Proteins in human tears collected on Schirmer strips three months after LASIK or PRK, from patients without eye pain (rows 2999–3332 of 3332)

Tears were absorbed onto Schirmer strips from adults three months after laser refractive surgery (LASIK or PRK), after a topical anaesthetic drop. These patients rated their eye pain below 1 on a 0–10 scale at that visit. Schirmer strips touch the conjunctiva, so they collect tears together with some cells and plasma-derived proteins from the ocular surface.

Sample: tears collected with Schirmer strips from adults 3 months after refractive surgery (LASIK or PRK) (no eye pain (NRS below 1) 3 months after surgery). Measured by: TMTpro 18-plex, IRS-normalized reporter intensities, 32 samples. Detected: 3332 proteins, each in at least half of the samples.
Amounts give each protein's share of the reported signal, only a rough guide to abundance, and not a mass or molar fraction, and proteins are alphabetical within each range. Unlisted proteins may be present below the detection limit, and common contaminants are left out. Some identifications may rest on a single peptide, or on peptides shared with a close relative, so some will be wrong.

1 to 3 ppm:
Lactosylceramide 4-alpha-galactosyltransferase (A4GALT); Short-chain specific acyl-CoA dehydrogenase, mitochondrial (ACADS); Peroxisomal acyl-coenzyme A oxidase 3 (ACOX3); Fatty acid CoA ligase Acsl3 (ACSL3); Acetyl-coenzyme A synthetase 2-like, mitochondrial (ACSS1); Double-stranded RNA-specific adenosine deaminase (ADAR); Adhesion G-protein coupled receptor F1 (ADGRF1); 2-aminoethanethiol dioxygenase (ADO); Arf-GAP domain and FG repeat-containing protein 2 (AGFG2); Protein argonaute-1 (AGO1); Proline-rich AKT1 substrate 1 (AKT1S1); Delta-1-pyrroline-5-carboxylate synthase (ALDH18A1); Dolichyl-phosphate beta-glucosyltransferase (ALG5); THO complex subunit 4 (ALYREF); Ankyrin repeat and KH domain-containing protein 1 (ANKHD1); Anoctamin-6 (ANO6); Annexin A8 (ANXA8); AP-3 complex subunit sigma-1 (AP3S1); Amyloid-beta precursor protein (APP); Brefeldin A-inhibited guanine nucleotide-exchange protein 3 (ARFGEF3); Rho guanine nucleotide exchange factor 28 (ARHGEF28); Rho guanine nucleotide exchange factor 5 (ARHGEF5); E3 ubiquitin-protein ligase ARIH2 (ARIH2); Armadillo repeat-containing protein 8 (ARMC8); Ecto-ADP-ribosyltransferase 3 (ART3); Atlastin-2 (ATL2); B-cell receptor-associated protein 29 (BCAP29); Pre-mRNA-splicing factor SPF27 (BCAS2).
Cholinesterase (BCHE); Bcl-2-like protein 13 (BCL2L13); Breakpoint cluster region protein (BCR); D-beta-hydroxybutyrate dehydrogenase, mitochondrial (BDH1); Protein bicaudal D homolog 2 (BICD2); Dual E2 ubiquitin-conjugating enzyme/E3 ubiquitin-protein ligase BIRC6 (BIRC6); BPI fold-containing family B member 1 (BPIFB1); B box and SPRY domain-containing protein (BSPRY); Uncharacterized protein C6orf132 (C6orf132); Carbonic anhydrase 12 (CA12); Carbonic anhydrase 6 (CA6); Calcium-binding and coiled-coil domain-containing protein 2 (CALCOCO2); Chromobox protein homolog 1 (CBX1); Cyclin-dependent kinase 18 (CDK18); Phosphatidate cytidylyltransferase 2 (CDS2); Claudin-3 (CLDN3); Connector enhancer of kinase suppressor of ras 1 (CNKSR1); Conserved oligomeric Golgi complex subunit 6 (COG6); Collagen alpha-1(XI) chain (COL11A1); Procollagen galactosyltransferase 1 (COLGALT1); COMM domain-containing protein 4 (COMMD4); Cartilage oligomeric matrix protein (COMP); Carboxypeptidase M (CPM); Protein disulfide isomerase CRELD1 (CRELD1); Cysteine-rich secretory protein LCCL domain-containing 1 (CRISPLD1); Cytochrome P450 20A1 (CYP20A1); DAZ-associated protein 1 (DAZAP1); Probable ATP-dependent RNA helicase DDX23 (DDX23).
ATP-dependent RNA helicase DDX39A (DDX39A); ATP-dependent RNA helicase DHX29 (DHX29); DnaJ homolog subfamily B member 2 (DNAJB2); Enhancer of mRNA-decapping protein 4 (EDC4); Eukaryotic translation initiation factor 4E type 2 (EIF4E2); Engulfment and cell motility protein 1 (ELMO1); ER membrane protein complex subunit 2 (EMC2); Protein enabled homolog (ENAH); Endonuclease domain-containing 1 protein (ENDOD1); Ephrin type-A receptor 4 (EPHA4); Erlin-1 (ERLIN1); Epithelial splicing regulatory protein 1 (ESRP1); Ena/VASP-like protein (EVL); Exosome complex component RRP4 (EXOSC2); Exosome complex component MTR3 (EXOSC6); Coagulation factor XI (F11); Coagulation factor XIII B chain (F13B); Protein FAM114A2 (FAM114A2); Protein FAM83H (FAM83H); Tumor necrosis factor receptor superfamily member 6 (FAS); F-BAR and double SH3 domains protein 1 (FCHSD1); Flavin-containing monooxygenase 1 (FMO1); Fructosamine-3-kinase (FN3K); Gamma-aminobutyric acid receptor-associated protein-like 1 (GABARAPL1); ADP-ribosylation factor-binding protein GGA3 (GGA3); Gamma-glutamylaminecyclotransferase (GGACT); Glutathione hydrolase 1 proenzyme (GGT1); Growth hormone-inducible transmembrane protein (GHITM).
ARF GTPase-activating protein GIT1 (GIT1); ARF GTPase-activating protein GIT2 (GIT2); GMP synthase [glutamine-hydrolyzing] (GMPS); Guanine nucleotide-binding protein subunit alpha-15 (GNA15); Golgin subfamily A member 7 (GOLGA7); Protein GOLM2 (GOLM2); Glutamate-rich WD repeat-containing protein 1 (GRWD1); Glycogen synthase kinase-3 beta (GSK3B); Glutathione S-transferase C-terminal domain-containing protein (GSTCD); Histone H2A type 2-C (H2AC20); Histone H3-7 (H3-7); Histone H3.1 (H3C1); Tyrosine-protein kinase HCK (HCK); Hematopoietic lineage cell-specific protein (HCLS1); Haloacid dehalogenase-like hydrolase domain-containing 5 (HDHD5); HEAT repeat-containing protein 5A (HEATR5A); Protein HID1 (HID1); Adenosine 5'-monophosphoramidase HINT2 (HINT2); HLA class I histocompatibility antigen, alpha chain F (HLA-F); High mobility group nucleosome-binding domain-containing protein 5 (HMGN5); Heterogeneous nuclear ribonucleoprotein H (HNRNPH1); Heterogeneous nuclear ribonucleoprotein L-like (HNRNPLL); Hsp70-binding protein 1 (HSPBP1); Intercellular adhesion molecule 1 (ICAM1); Indoleamine 2,3-dioxygenase 1 (IDO1); Immunoglobulin heavy variable 1-24 (IGHV1-24); Immunoglobulin heavy variable 1-69D (IGHV1-69D); Immunoglobulin heavy variable 3-23 (IGHV3-23).
Immunoglobulin kappa variable 6-21 (IGKV6-21); Interleukin-1 receptor type 1 (IL1R1); E3 ubiquitin-protein ligase Itchy homolog (ITCH); Integrin alpha-3 (ITGA3); Integrin alpha-V (ITGAV); Integrin beta-4 (ITGB4); Isovaleryl-CoA dehydrogenase, mitochondrial (IVD); Uncharacterized protein KIAA0930 (KIAA0930); Kinesin-like protein KIF3A (KIF3A); Kallikrein-6 (KLK6); Kynurenine 3-monooxygenase (KMO); Importin subunit alpha-5 (KPNA1); Leucine carboxyl methyltransferase 1 (LCMT1); Leucyl-cystinyl aminopeptidase (LNPEP); Leucine-rich repeat-containing protein 26 (LRRC26); U6 snRNA-associated Sm-like protein LSm1 (LSM1); U6 snRNA-associated Sm-like protein LSm8 (LSM8); Latent-transforming growth factor beta-binding protein 3 (LTBP3); Luc7-like protein 3 (LUC7L3); Microtubule-actin cross-linking factor 1, isoforms 1/2/3/4/5 (MACF1); MAP kinase-activating death domain protein (MADD); Mitogen-activated protein kinase kinase kinase kinase 4 (MAP4K4); Membrane-bound transcription factor site-1 protease (MBTPS1); Methylmalonyl-CoA epimerase, mitochondrial (MCEE); Mini-chromosome maintenance complex-binding protein (MCMBP); Hepatocyte growth factor receptor (MET); eEF1A lysine and N-terminal methyltransferase (METTL13); Transport and Golgi organization protein 1 homolog (MIA3).
Mannose-P-dolichol utilization defect 1 protein (MPDU1); Maestro heat-like repeat-containing protein family member 1 (MROH1); Large ribosomal subunit protein bL12m (MRPL12); Protein LYRIC (MTDH); Mucin-20 (MUC20); Unconventional myosin-IXb (MYO9B); Nuclear cap-binding protein subunit 1 (NCBP1); Cytoplasmic protein NCK2 (NCK2); Protein NDRG3 (NDRG3); NADH dehydrogenase [ubiquinone] 1 alpha subcomplex subunit 10, mitochondrial (NDUFA10); NADH dehydrogenase [ubiquinone] 1 alpha subcomplex subunit 11 (NDUFA11); NADH dehydrogenase [ubiquinone] 1 beta subcomplex subunit 11, mitochondrial (NDUFB11); NADH dehydrogenase [ubiquinone] 1 beta subcomplex subunit 9 (NDUFB9); Nectin-2 (NECTIN2); Nectin-4 (NECTIN4); Nucleolar protein 56 (NOP56); Nuclear receptor 2C2-associated protein (NR2C2AP); Sterol-4-alpha-carboxylate 3-dehydrogenase, decarboxylating (NSDHL); Uridine diphosphate glucose pyrophosphatase NUDT14 (NUDT14); Nuclear mitotic apparatus protein 1 (NUMA1); Protein numb homolog (NUMB); Nuclear pore membrane glycoprotein 210 (NUP210); 2'-5'-oligoadenylate synthase 1 (OAS1); OCIA domain-containing protein 1 (OCIAD1); Protein odr-4 homolog (ODR4); Mimecan (OGN); UDP-N-acetylglucosamine--peptide N-acetylglucosaminyltransferase 110 kDa subunit (OGT); Oxysterol-binding protein-related protein 10 (OSBPL10).
Polyadenylate-binding protein 2 (PABPN1); Pre-B-cell leukemia transcription factor-interacting protein 1 (PBXIP1); Poly(rC)-binding protein 3 (PCBP3); Propionyl-CoA carboxylase alpha chain, mitochondrial (PCCA); 3',5'-cyclic-AMP phosphodiesterase 4D (PDE4D); Membrane-associated progesterone receptor component 2 (PGRMC2); Phosphatase and actin regulator 2 (PHACTR2); Phosphatidylinositol 4,5-bisphosphate 3-kinase catalytic subunit beta isoform (PIK3CB); Phosphoinositide 3-kinase regulatory subunit 4 (PIK3R4); Secretory phospholipase A2 receptor (PLA2R1); 1-phosphatidylinositol 4,5-bisphosphate phosphodiesterase beta-1 (PLCB1); Pleckstrin (PLEK); Pleckstrin homology domain-containing family A member 1 (PLEKHA1); Pleckstrin homology domain-containing family F member 1 (PLEKHF1); Protein PML (PML); Podocalyxin (PODXL); Protein POF1B (POF1B); DNA-directed RNA polymerases I and III subunit RPAC1 (POLR1C); DNA-directed RNA polymerases I, II, and III subunit RPABC3 (POLR2H); Serine/threonine-protein phosphatase 2B catalytic subunit beta isoform (PPP3CB); Prolyl endopeptidase-like (PREPL); cAMP-dependent protein kinase catalytic subunit beta (PRKACB); cAMP-dependent protein kinase type II-beta regulatory subunit (PRKAR2B); Pre-mRNA-processing factor 6 (PRPF6); PC4 and SFRS1-interacting protein (PSIP1); Proteasome activator complex subunit 4 (PSME4); Proteasome assembly chaperone 2 (PSMG2); Prostaglandin E synthase 2 (PTGES2).
Inactive tyrosine-protein kinase 7 (PTK7); Transcriptional regulator protein Pur-beta (PURB); Rab11 family-interacting protein 1 (RAB11FIP1); Ras-related protein Rab-9A (RAB9A); Ran-binding protein 3 (RANBP3); RNA-binding protein 3 (RBM3); Ras-related and estrogen-regulated growth inhibitor (RERG); Regulator of G-protein signaling 10 (RGS10); Rapamycin-insensitive companion of mTOR (RICTOR); RAB7A-interacting MON1-CCZ1 complex subunit 1 (RIMOC1); Serine/threonine-protein kinase RIO3 (RIOK3); E3 ubiquitin-protein ligase RNF123 (RNF123); E3 ubiquitin-protein ligase RNF31 (RNF31); RNA polymerase II-associated protein 1 (RPAP1); Ras-related protein R-Ras (RRAS); Protein RUFY3 (RUFY3); Serum amyloid A-1 protein (SAA1); Scaffold attachment factor B1 (SAFB); Myotubularin-related protein 5 (SBF1); Secernin-3 (SCRN3); Protein transport protein Sec24B (SEC24B); Protein adenylyltransferase SelO, mitochondrial (SELENOO); Selenoprotein W (SELENOW); Selenide, water dikinase 1 (SEPHS1); Splicing factor 3B subunit 2 (SF3B2); Sideroflexin-2 (SFXN2); Serine hydroxymethyltransferase, mitochondrial (SHMT2); NAD-dependent protein deacetylase sirtuin-2 (SIRT2).
Neutral amino acid transporter B(0) (SLC1A5); Electrogenic aspartate/glutamate antiporter SLC25A13, mitochondrial (SLC25A13); Long-chain fatty acid transport protein 2 (SLC27A2); Schlafen family member 5 (SLFN5); Structural maintenance of chromosomes protein 1A (SMC1A); SPARC-related modular calcium-binding protein 1 (SMOC1); WD40 repeat-containing protein SMU1 (SMU1); U1 small nuclear ribonucleoprotein A (SNRPA); U2 small nuclear ribonucleoprotein A' (SNRPA1); Small nuclear ribonucleoprotein E (SNRPE); Sorting nexin-4 (SNX4); Sortilin-related receptor (SORL1); Spartin (SPART); Cytospin-B (SPECC1); Serine palmitoyltransferase 2 (SPTLC2); Sequestosome-1 (SQSTM1); Serine/arginine-rich splicing factor 5 (SRSF5); Translocon-associated protein subunit gamma (SSR3); Signal transducing adapter molecule 1 (STAM); Serine/threonine-protein kinase 38-like (STK38L); TATA-binding protein-associated factor 2N (TAF15); Transport and Golgi organization protein 2 homolog (TANGO2); TBC1 domain family member 10A (TBC1D10A); TBC1 domain family member 23 (TBC1D23); TBC1 domain family member 5 (TBC1D5); Tandem C2 domains nuclear protein (TC2N); V-type proton ATPase 116 kDa subunit a 3 (TCIRG1); Tudor domain-containing protein 7 (TDRD7).
Telomerase protein component 1 (TEP1); Alpha-globin transcription factor CP2 (TFCP2); Protein-glutamine gamma-glutamyltransferase 4 (TGM4); Cytotoxic granule associated RNA binding protein TIA1 (TIA1); Talin-2 (TLN2); Transmembrane emp24 domain-containing protein 1 (TMED1); Transmembrane protease serine 4 (TMPRSS4); Mitochondrial import receptor subunit TOM40 homolog (TOMM40); Transformer-2 protein homolog alpha (TRA2A); Trafficking protein particle complex subunit 12 (TRAPPC12); Tripartite motif-containing protein 2 (TRIM2); E3 ubiquitin-protein ligase TRIM56 (TRIM56); Tetratricopeptide repeat protein 19, mitochondrial (TTC19); Tubulin gamma-1 chain (TUBG1); SUMO-activating enzyme subunit 2 (UBA2); Ubiquitin-associated domain-containing protein 1 (UBAC1); Ubiquitin-associated protein 2-like (UBAP2L); Ubiquitin-protein ligase E3C (UBE3C); Ubiquitin conjugation factor E4 B (UBE4B); Ubiquilin-2 (UBQLN2); Ubiquilin-4 (UBQLN4); E3 ubiquitin-protein ligase UBR3 (UBR3); UBX domain-containing protein 4 (UBXN4); Ubiquitin-related modifier 1 (URM1); Syndetin (VPS50); WASH complex subunit 1 (WASHC1); WD repeat and FYVE domain-containing protein 1 (WDFY1); Exportin-T (XPOT).
Xylosyltransferase 2 (XYLT2); YTH domain-containing family protein 3 (YTHDF3); mRNA decay activator protein ZFP36L1 (ZFP36L1); Zinc finger protein 330 (ZNF330).

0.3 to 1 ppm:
Actin-related protein 3B (ACTR3B); Atlastin-1 (ATL1); BSD domain-containing protein 1 (BSDC1); Putative lipid scramblase CLPTM1 (CLPTM1); Conserved oligomeric Golgi complex subunit 4 (COG4); COP9 signalosome complex subunit 7b (COPS7B); Cytokine receptor-like factor 3 (CRLF3); Cytochrome P450 2S1 (CYP2S1); ATP-dependent DNA/RNA helicase DHX36 (DHX36); DnaJ homolog subfamily C member 10 (DNAJC10); Dedicator of cytokinesis protein 2 (DOCK2); Dual oxidase 2 (DUOX2); F-box only protein 44 (FBXO44); Far upstream element-binding protein 3 (FUBP3); Hyaluronan and proteoglycan link protein 3 (HAPLN3); Hepatoma-derived growth factor-related protein 2 (HDGFL2); Putative HLA class I histocompatibility antigen, alpha chain H (HLA-H); Heterogeneous nuclear ribonucleoprotein H2 (HNRNPH2); Heat shock 70 kDa protein 14 (HSPA14); Phosphatidylinositol 3,4,5-trisphosphate 5-phosphatase 1 (INPP5D); Kinesin light chain 2 (KLC2); Phosphatidylcholine-sterol acyltransferase (LCAT).
Low density lipoprotein receptor adapter protein 1 (LDLRAP1); ADP-ribose glycohydrolase MACROD2 (MACROD2); Mucosa-associated lymphoid tissue lymphoma translocation protein 1 (MALT1); NAD-dependent malic enzyme, mitochondrial (ME2); Protein MENT (MENT); Myosin phosphatase Rho-interacting protein (MPRIP); Translation initiation factor IF-2, mitochondrial (MTIF2); Baculoviral IAP repeat-containing protein 1 (NAIP); NCK-interacting protein with SH3 domain (NCKIPSD); Nucleolar protein 3 (NOL3); Liprin-beta-2 (PPFIBP2); RalBP1-associated Eps domain-containing protein 2 (REPS2); RNA polymerase II-associated protein 3 (RPAP3); N-terminal kinase-like protein (SCYL1); Septin-10 (SEPTIN10); Serine incorporator 1 (SERINC1); SH2 domain-containing protein 3A (SH2D3A); Sorting nexin-33 (SNX33); Sclerostin domain-containing protein 1 (SOSTDC1); Serine/arginine-rich splicing factor 2 (SRSF2); Transmembrane and coiled-coil domain-containing protein 4 (TMCO4); Alpha-taxilin (TXLNA).
Pantetheinase (VNN1); Vam6/Vps39-like protein (VPS39); Abscission/NoCut checkpoint regulator (ZFYVE19).

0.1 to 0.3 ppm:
Aquaporin-1 (AQP1); 72 kDa type IV collagenase (MMP2); Vesicle-associated membrane protein 3 (VAMP3).